## SELENOM (Selenoprotein M), Sus scrofa

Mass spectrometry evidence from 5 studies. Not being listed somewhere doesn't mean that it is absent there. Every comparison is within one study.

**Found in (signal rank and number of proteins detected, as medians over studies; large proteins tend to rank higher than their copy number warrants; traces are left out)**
• pancreas	#500 of 6500 (2 studies, 270 to 730)
• longissimus dorsi muscle	#2800 of 5100 (1 study)
• endometrium	#3100 of 5100 (1 study)

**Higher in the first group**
• skeletal muscle (tibialis cranialis) of 3.5-month-old pigs; Duchenne muscular dystrophy model (DMD exon 52 deletion) vs wild type: 1.8× (n=3)